== PFD1, Prefoldin subunit 1 in Saccharomyces cerevisiae ==

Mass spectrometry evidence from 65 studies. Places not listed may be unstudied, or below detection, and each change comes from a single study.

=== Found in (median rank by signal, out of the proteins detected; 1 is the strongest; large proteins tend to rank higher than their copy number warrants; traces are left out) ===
  cultured cells  no. 1200 of 3300 (64 studies, middle half 990 to 1500)
  colonies  no. 1200 of 2500 (1 study)

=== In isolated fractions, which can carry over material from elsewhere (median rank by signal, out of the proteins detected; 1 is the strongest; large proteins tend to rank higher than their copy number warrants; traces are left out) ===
  cultured cells, cytosol  no. 560 of 2600 (1 study)

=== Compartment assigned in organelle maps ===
  cytosol  yeast cells

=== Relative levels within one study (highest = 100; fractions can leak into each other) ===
  fractions of cultured cells: whole 100, crude membranes 23, ER membranes, Rtn1 immunoisolation 7, carbonate-washed membranes 6
  fractions of cultured cells: cytosol 100, 12,000 g pellet 28, 3,000 g pellet 27, 1,000 g pellet 24, down to 78,000 g pellet 9

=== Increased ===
  NatB catalytic subunit (naa20) knockout vs wild type, both in synthetic complete medium at 30 °C, in BY4741 yeast cells: 1.7-fold (n=4)
  desiccated and rehydrated soluble fraction vs total lysate, in clarified lysate of Saccharomyces cerevisiae BY4742 cells from log-phase culture: 2.2-fold (n=3)